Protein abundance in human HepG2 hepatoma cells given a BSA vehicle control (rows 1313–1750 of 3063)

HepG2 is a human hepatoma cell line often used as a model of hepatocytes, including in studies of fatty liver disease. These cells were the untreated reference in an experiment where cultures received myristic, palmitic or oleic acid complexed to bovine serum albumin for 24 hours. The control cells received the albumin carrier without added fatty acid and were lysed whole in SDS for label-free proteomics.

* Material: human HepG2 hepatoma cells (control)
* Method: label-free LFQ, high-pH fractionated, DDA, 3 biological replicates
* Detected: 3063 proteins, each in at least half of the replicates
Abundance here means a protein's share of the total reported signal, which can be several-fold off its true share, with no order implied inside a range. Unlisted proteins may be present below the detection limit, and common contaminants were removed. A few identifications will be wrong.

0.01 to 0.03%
gene	protein
A1CF	APOBEC1 complementation factor
ABHD10	Palmitoyl-protein thioesterase ABHD10, mitochondrial
ABHD12	Lysophosphatidylserine lipase ABHD12
ACSL3	Fatty acid CoA ligase Acsl3
ADSL	Adenylosuccinate lyase
AFG3L2	Mitochondrial inner membrane m-AAA protease component AFG3L2
AGL	Glycogen debranching enzyme
AKAP12	A-kinase anchor protein 12
AKR1D1	Aldo-keto reductase family 1 member D1
ALDH1L1	Cytosolic 10-formyltetrahydrofolate dehydrogenase
ANKHD1	Ankyrin repeat and KH domain-containing protein 1
ANP32E	Acidic leucine-rich nuclear phosphoprotein 32 family member E
ANXA2/ANXA2P2	Annexin A2
AP1G1	AP-1 complex subunit gamma-1
ASAH1	Acid ceramidase
BAX	Apoptosis regulator BAX
BOD1L1	Biorientation of chromosomes in cell division protein 1-like 1
C11orf54	Ester hydrolase C11orf54
CCDC6	Coiled-coil domain-containing protein 6
CD74	HLA class II histocompatibility antigen gamma chain
CDC42	Cell division control protein 42 homolog
CFDP1	Craniofacial development protein 1
CIRBP	Cold-inducible RNA-binding protein
CISD2	CDGSH iron-sulfur domain-containing protein 2
CLASP1	CLIP-associating protein 1
CNBP	CCHC-type zinc finger nucleic acid binding protein
COMT	Catechol O-methyltransferase
COPS3	COP9 signalosome complex subunit 3
COPS4	COP9 signalosome complex subunit 4
COPS6	COP9 signalosome complex subunit 6
COX4I1	Cytochrome c oxidase subunit 4 isoform 1, mitochondrial
COX5A	Cytochrome c oxidase subunit 5A, mitochondrial
CP	Ceruloplasmin
CPT2	Carnitine O-palmitoyltransferase 2, mitochondrial
CSNK2A1/CSNK2A3	Casein kinase II subunit alpha
CYC1	Cytochrome c1, heme protein, mitochondrial
CYRIB	CYFIP-related Rac1 interactor B
DDX23	Probable ATP-dependent RNA helicase DDX23
DDX47	Probable ATP-dependent RNA helicase DDX47
DHX38	Pre-mRNA-splicing factor ATP-dependent RNA helicase PRP16
DNAJA3	DnaJ homolog subfamily A member 3, mitochondrial
DNPH1	5-hydroxymethyl-dUMP N-hydrolase
DTD1	D-aminoacyl-tRNA deacylase 1
DYNC1LI2	Cytoplasmic dynein 1 light intermediate chain 2
EIF2AK2	Interferon-induced, double-stranded RNA-activated protein kinase
ENTPD5	Nucleoside diphosphate phosphatase ENTPD5
EPHX1	Epoxide hydrolase 1
ERC1	ELKS/Rab6-interacting/CAST family member 1
EWSR1	RNA-binding protein EWS
EXOC3	Exocyst complex component 3
EXOSC4	Exosome complex component RRP41
F11R	Junctional adhesion molecule A
FAF2	FAS-associated factor 2
FAM136A	Protein FAM136A
FASTKD2	FAST kinase domain-containing protein 2, mitochondrial
FKBP11	Peptidyl-prolyl cis-trans isomerase FKBP11
FKBP9	Peptidyl-prolyl cis-trans isomerase FKBP9
FN3K	Fructosamine-3-kinase
FXR1	RNA-binding protein FXR1
G3BP2	Ras GTPase-activating protein-binding protein 2
GCLC	Glutamate--cysteine ligase catalytic subunit
GK/GK3	Glycerol kinase
GLB1	Beta-galactosidase
GNAI2	Guanine nucleotide-binding protein G(i) subunit alpha-2
GNL1	Guanine nucleotide-binding protein-like 1
GOLPH3	Golgi phosphoprotein 3
GREB1	Protein GREB1
GRSF1	G-rich sequence factor 1
GSN	Gelsolin
GTF2F1	General transcription factor IIF subunit 1
GTF3C1	General transcription factor 3C polypeptide 1
H1-0	Histone H1.0
HACD3	Very-long-chain (3R)-3-hydroxyacyl-CoA dehydratase 3
HMGN1	Non-histone chromosomal protein HMG-14
HMOX2	Heme oxygenase 2
HSD17B11	Estradiol 17-beta-dehydrogenase 11
HSDL2	Hydroxysteroid dehydrogenase-like protein 2
HYPK	Huntingtin-interacting protein K
ICAM1	Intercellular adhesion molecule 1
IDI1	Isopentenyl-diphosphate Delta-isomerase 1
IPO9	Importin-9
IST1	IST1 homolog
ISY1	Pre-mRNA-splicing factor ISY1 homolog
ITGB1	Integrin beta-1
KIF20A	Kinesin-like protein KIF20A
KPNA3	Importin subunit alpha-4
LAMA5	Laminin subunit alpha-5
LBR	Delta(14)-sterol reductase LBR
LETM1	Mitochondrial proton/calcium exchanger protein
LIG3	DNA ligase 3
LSM8	U6 snRNA-associated Sm-like protein LSm8
LYAR	Cell growth-regulating nucleolar protein
LYZ	Lysozyme C
LZIC	Protein LZIC
MAGED2	Melanoma-associated antigen D2
MAN2B1	Lysosomal alpha-mannosidase
MAPK1	Mitogen-activated protein kinase 1
MAPK13	Mitogen-activated protein kinase 13
MDC1	Mediator of DNA damage checkpoint protein 1
MINPP1	Multiple inositol polyphosphate phosphatase 1
MLEC	Malectin
MRPL11	Large ribosomal subunit protein uL11m
MRPL14	Large ribosomal subunit protein uL14m
MRPL15	Large ribosomal subunit protein uL15m
MRPL17	Large ribosomal subunit protein bL17m
MRPL19	Large ribosomal subunit protein bL19m
MRPL23	Large ribosomal subunit protein uL23m
MRPL37	Large ribosomal subunit protein mL37
MRPL50	Large ribosomal subunit protein mL50
MRPS18B	Small ribosomal subunit protein mS40
MRPS2	Small ribosomal subunit protein uS2m
MRPS22	Small ribosomal subunit protein mS22
MRPS9	Small ribosomal subunit protein uS9m
MTOR	Serine/threonine-protein kinase mTOR
MYG1	MYG1 exonuclease
MYO1C	Unconventional myosin-Ic
NAXE	NAD(P)H-hydrate epimerase
NCBP1	Nuclear cap-binding protein subunit 1
NCSTN	Nicastrin
NDUFA10	NADH dehydrogenase [ubiquinone] 1 alpha subcomplex subunit 10, mitochondrial
NDUFS2	NADH dehydrogenase [ubiquinone] iron-sulfur protein 2, mitochondrial
NDUFS4	NADH dehydrogenase [ubiquinone] iron-sulfur protein 4, mitochondrial
NEK9	Serine/threonine-protein kinase Nek9
NFRKB	Nuclear factor related to kappa-B-binding protein
NGDN	Neuroguidin
NIBAN2	Protein Niban 2
NIT2	Omega-amidase NIT2
NLE1	Notchless protein homolog 1
NLN	Neurolysin, mitochondrial
NUDCD2	NudC domain-containing protein 2
NUP107	Nuclear pore complex protein Nup107
NUP210	Nuclear pore membrane glycoprotein 210
NUP214	Nuclear pore complex protein Nup214
OS9	Protein OS-9
OSBP	Oxysterol-binding protein 1
PABPN1	Polyadenylate-binding protein 2
PACSIN3	Protein kinase C and casein kinase substrate in neurons protein 3
PAK2	Serine/threonine-protein kinase PAK 2
PAWR	PRKC apoptosis WT1 regulator protein
PBXIP1	Pre-B-cell leukemia transcription factor-interacting protein 1
PDIA5	Protein disulfide-isomerase A5
PGP	Glycerol-3-phosphate phosphatase
PGRMC2	Membrane-associated progesterone receptor component 2
PHF5A	PHD finger-like domain-containing protein 5A
PICALM	Phosphatidylinositol-binding clathrin assembly protein
PITRM1	Presequence protease, mitochondrial
PKP3	Plakophilin-3
PLCH1	1-phosphatidylinositol 4,5-bisphosphate phosphodiesterase eta-1
PLOD3	Multifunctional procollagen lysine hydroxylase and glycosyltransferase LH3
PLS1	Plastin-1
POLD1	DNA polymerase delta catalytic subunit
POLDIP2	Polymerase delta-interacting protein 2
POLDIP3	Polymerase delta-interacting protein 3
POLR1C	DNA-directed RNA polymerases I and III subunit RPAC1
POLR2E	DNA-directed RNA polymerases I, II, and III subunit RPABC1
PPIL4	Peptidyl-prolyl cis-trans isomerase-like 4
PRKAR1A	cAMP-dependent protein kinase type I-alpha regulatory subunit
PRKRA	Interferon-inducible double-stranded RNA-dependent protein kinase activator A
PRPF31	U4/U6 small nuclear ribonucleoprotein Prp31
PSIP1	PC4 and SFRS1-interacting protein
PSMD5	26S proteasome non-ATPase regulatory subunit 5
PTGES2	Prostaglandin E synthase 2
PYCR2	Pyrroline-5-carboxylate reductase 2
QDPR	Dihydropteridine reductase
RAP1B/RAP1BL	Ras-related protein Rap-1b
RBM27	RNA-binding protein 27
RBM28	RNA-binding protein 28
RBM4	RNA-binding protein 4
RBM4B	RNA-binding protein 4B
REXO2	Oligoribonuclease, mitochondrial
RPA1	Replication protein A 70 kDa DNA-binding subunit
RPL27	Large ribosomal subunit protein eL27
RRP1	Ribosomal RNA processing protein 1 homolog A
S100A1	Protein S100-A1
SCAMP2	Secretory carrier-associated membrane protein 2
SCAMP3	Secretory carrier-associated membrane protein 3
SDF2L1	Stromal cell-derived factor 2-like protein 1
SDHB	Succinate dehydrogenase [ubiquinone] iron-sulfur subunit, mitochondrial
SEC13	Protein SEC13 homolog
SEC23IP	SEC23-interacting protein
SEC24A	Protein transport protein Sec24A
SEPHS1	Selenide, water dikinase 1
SGSH	N-sulphoglucosamine sulphohydrolase
SGTA	Small glutamine-rich tetratricopeptide repeat-containing protein alpha
SH3GL1	Endophilin-A2
SIN3A	Paired amphipathic helix protein Sin3a
SLC16A3	Monocarboxylate transporter 4
SLC27A2	Long-chain fatty acid transport protein 2
SLC39A14	Metal cation symporter ZIP14
SMARCA4	SWI/SNF-related matrix-associated actin-dependent regulator of chromatin subfamily A member 4
SMCHD1	Structural maintenance of chromosomes flexible hinge domain-containing protein 1
SNAP23	Synaptosomal-associated protein 23
SNRPA	U1 small nuclear ribonucleoprotein A
SNTB1	Beta-1-syntrophin
SORL1	Sortilin-related receptor
SQOR	Sulfide:quinone oxidoreductase, mitochondrial
SRRM1	Serine/arginine repetitive matrix protein 1
SSRP1	FACT complex subunit SSRP1
STX7	Syntaxin-7
STXBP2	Syntaxin-binding protein 2
SULT1A1/SULT1A2	Sulfotransferase 1A1
SUPT5H	Transcription elongation factor SPT5
SYAP1	Synapse-associated protein 1
SYMPK	Symplekin
TBC1D4	TBC1 domain family member 4
TBCD	Tubulin-specific chaperone D
TBCE	Tubulin-specific chaperone E
TBL3	Transducin beta-like protein 3
TERF2IP	Telomeric repeat-binding factor 2-interacting protein 1
TFAM	Transcription factor A, mitochondrial
THOC2	THO complex subunit 2
TIA1	Cytotoxic granule associated RNA binding protein TIA1
TIMM50	Mitochondrial import inner membrane translocase subunit TIM50
TNKS1BP1	182 kDa tankyrase-1-binding protein
TNS3	Tensin-3
TOM1	Target of Myb1 membrane trafficking protein
TOP2A	DNA topoisomerase 2-alpha
TOX4	TOX high mobility group box family member 4
TP53BP1	TP53-binding protein 1
TRIP12	E3 ubiquitin-protein ligase TRIP12
TRMT1	tRNA (guanine(26)-N(2))-dimethyltransferase
TSR1	Pre-rRNA-processing protein TSR1 homolog
TTC38	Tetratricopeptide repeat protein 38
UBE2O	(E3-independent) E2 ubiquitin-conjugating enzyme
USP39	Ubiquitin carboxyl-terminal hydrolase 39
UTP18	U3 small nucleolar RNA-associated protein 18 homolog
UTP20	Small subunit processome component 20 homolog
VARS2	Valine--tRNA ligase, mitochondrial
VASP	Vasodilator-stimulated phosphoprotein
WDR36	WD repeat-containing protein 36
ZC3H14	Zinc finger CCCH domain-containing protein 14
ZC3H18	Zinc finger CCCH domain-containing protein 18
ZPR1	Zinc finger protein ZPR1
ZRANB2	Zinc finger Ran-binding domain-containing protein 2

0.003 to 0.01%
symbol	name
ABCB6	ATP-binding cassette sub-family B member 6
ABLIM1	Actin-binding LIM protein 1
ACAD9	Complex I assembly factor ACAD9, mitochondrial
ADNP	Activity-dependent neuroprotector homeobox protein
AHCTF1	Protein ELYS
AKR1B10	Aldo-keto reductase family 1 member B10
AMPD2	AMP deaminase 2
AP2M1	AP-2 complex subunit mu
ARFGEF2	Brefeldin A-inhibited guanine nucleotide-exchange protein 2
ARHGAP35	Rho GTPase-activating protein 35
ARPC2	Actin-related protein 2/3 complex subunit 2
ARSL	Arylsulfatase L
ATP5MK	ATP synthase F(0) complex subunit k, mitochondrial
ATP6V1C1	V-type proton ATPase subunit C 1
ATP6V1G1	V-type proton ATPase subunit G 1
BIRC6	Dual E2 ubiquitin-conjugating enzyme/E3 ubiquitin-protein ligase BIRC6
BMS1	Ribosome biogenesis protein BMS1 homolog
BPNT1	3'(2'),5'-bisphosphate nucleotidase 1
BTF3	Transcription factor BTF3
BTF3L4	Transcription factor BTF3 homolog 4
CAMK2D	Calcium/calmodulin-dependent protein kinase type II subunit delta
CAP2	Adenylyl cyclase-associated protein 2
CAPNS1	Calpain small subunit 1
CARS1	Cysteine--tRNA ligase, cytoplasmic
CBFB	Core-binding factor subunit beta
CBX5	Chromobox protein homolog 5
CCDC47	PAT complex subunit CCDC47
CD59	CD59 glycoprotein
CDC73	Parafibromin
CDKN2AIP	CDKN2A-interacting protein
CEBPZ	CCAAT/enhancer-binding protein zeta
CIAO2A	Cytosolic iron-sulfur assembly component 2A
CLYBL	Citramalyl-CoA lyase, mitochondrial
CMTR1	Cap-specific mRNA (nucleoside-2'-O-)-methyltransferase 1
CNPY3	Protein canopy homolog 3
COG3	Conserved oligomeric Golgi complex subunit 3
COG5	Conserved oligomeric Golgi complex subunit 5
COPS7B	COP9 signalosome complex subunit 7b
COX6B1	Cytochrome c oxidase subunit 6B1
CPSF3	Cleavage and polyadenylation specificity factor subunit 3
CSTF3	Cleavage stimulation factor subunit 3
CUL4B	Cullin-4B
CUTA	Protein CutA
DARS2	Aspartate--tRNA ligase, mitochondrial
DAZAP1	DAZ-associated protein 1
DDAH2	Putative hydrolase DDAH2
DDX56	Probable ATP-dependent RNA helicase DDX56
DENR	Density-regulated protein
DERA	Deoxyribose-phosphate aldolase
DGAT1	Diacylglycerol O-acyltransferase 1
DHODH	Dihydroorotate dehydrogenase (quinone), mitochondrial
DIABLO	Diablo IAP-binding mitochondrial protein
DNAJC2	DnaJ homolog subfamily C member 2
DNMT1	DNA (cytosine-5)-methyltransferase 1
EARS2	Nondiscriminating glutamyl-tRNA synthetase EARS2, mitochondrial
EHD4	EH domain-containing protein 4
EIF2D	Eukaryotic translation initiation factor 2D
ENSA	Alpha-endosulfine
EPCAM	Epithelial cell adhesion molecule
ERCC5	DNA excision repair protein ERCC-5
FBXO22	F-box only protein 22
FIP1L1	Pre-mRNA 3'-end-processing factor FIP1
FKBP2	Peptidyl-prolyl cis-trans isomerase FKBP2
FKBP8	Peptidyl-prolyl cis-trans isomerase FKBP8
FLII	Protein flightless-1 homolog
FXN	Frataxin, mitochondrial
GAS2	Growth arrest-specific protein 2
GGA2	ADP-ribosylation factor-binding protein GGA2
GMFB	Glia maturation factor beta
GOLIM4	Golgi integral membrane protein 4
GRIPAP1	GRIP1-associated protein 1
GTF3C3	General transcription factor 3C polypeptide 3
H6PD	GDH/6PGL endoplasmic bifunctional protein
HEXA	Beta-hexosaminidase subunit alpha
HGS	Hepatocyte growth factor-regulated tyrosine kinase substrate
HINT2	Adenosine 5'-monophosphoramidase HINT2
HMGA2	High mobility group protein HMGI-C
HTRA2	Serine protease HTRA2, mitochondrial
IBA57	Iron-sulfur cluster assembly factor IBA57, mitochondrial
ITGAV	Integrin alpha-V
ITPA	Inosine triphosphate pyrophosphatase
ITPR3	Inositol 1,4,5-trisphosphate-gated calcium channel ITPR3
KDM1A	Lysine-specific histone demethylase 1A
KPNA6/KPNA5	Importin subunit alpha-7
LARP7	La-related protein 7
LARS2	Leucine--tRNA ligase, mitochondrial
LRP1	Prolow-density lipoprotein receptor-related protein 1
LSM2	U6 snRNA-associated Sm-like protein LSm2
LTV1	Protein LTV1 homolog
MAN1A1	Mannosyl-oligosaccharide 1,2-alpha-mannosidase IA
MAP1B	Microtubule-associated protein 1B
MARS2	Methionine--tRNA ligase, mitochondrial
MIA3	Transport and Golgi organization protein 1 homolog
MPZ	Myelin protein P0
MRPL41	Large ribosomal subunit protein mL41
MRPL45	Large ribosomal subunit protein mL45
MRPS23	Small ribosomal subunit protein mS23
MRPS34	Small ribosomal subunit protein mS34
MSI2	RNA-binding protein Musashi homolog 2
MTAP	S-methyl-5'-thioadenosine phosphorylase
MTREX	Exosome RNA helicase MTR4
MYLK	Myosin light chain kinase, smooth muscle
NADK2	NAD kinase 2, mitochondrial
NDUFAF2	NADH dehydrogenase [ubiquinone] 1 alpha subcomplex assembly factor 2
NDUFS7	NADH dehydrogenase [ubiquinone] iron-sulfur protein 7, mitochondrial
NDUFS8	NADH dehydrogenase [ubiquinone] iron-sulfur protein 8, mitochondrial
NELFE	Negative elongation factor E
NOL6	Nucleolar protein 6
NOL8	Nucleolar protein 8
NOP14	Nucleolar protein 14
NRDC	Nardilysin
NT5C2	Cytosolic purine 5'-nucleotidase
NUP54	Nucleoporin p54
NUP85	Nuclear pore complex protein Nup85
OBSL1	Obscurin-like protein 1
OPA1	Dynamin-like GTPase OPA1, mitochondrial
P3H1	Prolyl 3-hydroxylase 1
PAF1	RNA polymerase II-associated factor 1 homolog
PAFAH1B1	Platelet-activating factor acetylhydrolase IB subunit beta
PAIP1	Polyadenylate-binding protein-interacting protein 1
PDE12	2',5'-phosphodiesterase 12
PDPR	Pyruvate dehydrogenase phosphatase regulatory subunit, mitochondrial
PECR	Peroxisomal trans-2-enoyl-CoA reductase
PEF1	Peflin
PGAM5	Serine/threonine-protein phosphatase PGAM5, mitochondrial
PHKA2	Phosphorylase b kinase regulatory subunit alpha, liver isoform
PKN2	Serine/threonine-protein kinase N2
PPP1R2/PPP1R2B	Protein phosphatase inhibitor 2
PPP1R8	Nuclear inhibitor of protein phosphatase 1
PREP	Prolyl endopeptidase
PRPF3	U4/U6 small nuclear ribonucleoprotein Prp3
PRPF4	U4/U6 small nuclear ribonucleoprotein Prp4
PRPS1	Ribose-phosphate pyrophosphokinase 1
PRRC2A	Protein PRRC2A
PSMD7	26S proteasome non-ATPase regulatory subunit 7
PSME4	Proteasome activator complex subunit 4
PTCD3	Small ribosomal subunit protein mS39
PTPN11	Tyrosine-protein phosphatase non-receptor type 11
PTRHD1	Putative peptidyl-tRNA hydrolase PTRHD1
PUS7	Pseudouridylate synthase 7 homolog
QKI	KH domain-containing RNA-binding protein QKI
RAB32	Ras-related protein Rab-32
RAB8A	Ras-related protein Rab-8A
RAD23A	UV excision repair protein RAD23 homolog A
RAVER1	Ribonucleoprotein PTB-binding 1
RBM15	RNA-binding protein 15
RBM34	RNA-binding protein 34
RFC1	Replication factor C subunit 1
RIDA	2-iminobutanoate/2-iminopropanoate deaminase
RPAP3	RNA polymerase II-associated protein 3
RPL36AL	Ribosomal protein eL42-like
RPRD2	Regulation of nuclear pre-mRNA domain-containing protein 2
RPS4Y1	Small ribosomal subunit protein eS4, Y isoform 1
RRP9	U3 small nucleolar RNA-interacting protein 2
RTKN	Rhotekin
SBDS	Ribosome maturation protein SBDS
SDF4	45 kDa calcium-binding protein
SEL1L	Protein sel-1 homolog 1
SEPTIN11	Septin-11
SF3B6	Splicing factor 3B subunit 6
SIRT5	NAD-dependent protein deacylase sirtuin-5, mitochondrial
SLC25A24	Mitochondrial adenyl nucleotide antiporter SLC25A24
SLC25A6	ADP/ATP translocase 3
SLK	STE20-like serine/threonine-protein kinase
SMARCA1	SWI/SNF-related matrix-associated actin-dependent regulator of chromatin subfamily A member 1
SMARCD2	SWI/SNF-related matrix-associated actin-dependent regulator of chromatin subfamily D member 2
SMARCE1	SWI/SNF-related matrix-associated actin-dependent regulator of chromatin subfamily E member 1
SNRNP40	U5 small nuclear ribonucleoprotein 40 kDa protein
SORT1	Sortilin
SRA1	Steroid receptor RNA activator 1
SRPK1	SRSF protein kinase 1
SRSF5	Serine/arginine-rich splicing factor 5
ST6GAL1	Beta-galactoside alpha-2,6-sialyltransferase 1
STARD10	START domain-containing protein 10
TAGLN	Transgelin
TBC1D5	TBC1 domain family member 5
TCEA3	Transcription elongation factor A protein 3
TEX10	Testis-expressed protein 10
TFB1M	Dimethyladenosine transferase 1, mitochondrial
THUMPD1	THUMP domain-containing protein 1
TMF1	TATA element modulatory factor
TNPO1	Transportin-1
TOLLIP	Toll-interacting protein
TOMM70	Mitochondrial import receptor subunit TOM70
TOR1AIP1	Torsin-1A-interacting protein 1
TRA2B	Transformer-2 protein homolog beta
TRIM71	E3 ubiquitin-protein ligase TRIM71
TRMT6	tRNA (adenine(58)-N(1))-methyltransferase non-catalytic subunit TRM6
TSPAN6	Tetraspanin-6
TWF2	Twinfilin-2
UCHL5	Ubiquitin carboxyl-terminal hydrolase isozyme L5
UROD	Uroporphyrinogen decarboxylase
USP24	Ubiquitin carboxyl-terminal hydrolase 24
VTA1	Vacuolar protein sorting-associated protein VTA1 homolog
WDR12	Ribosome biogenesis protein WDR12
WDR18	WD repeat-containing protein 18
WRNIP1	ATPase WRNIP1
XAB2	Pre-mRNA-splicing factor SYF1
XPO5	Exportin-5
YARS2	Tyrosine--tRNA ligase, mitochondrial
ZC3H15	Zinc finger CCCH domain-containing protein 15
ZC3HAV1	Zinc finger CCCH-type antiviral protein 1
ZCCHC3	Zinc finger CCHC domain-containing protein 3
ZMYND8	MYND-type zinc finger-containing chromatin reader ZMYND8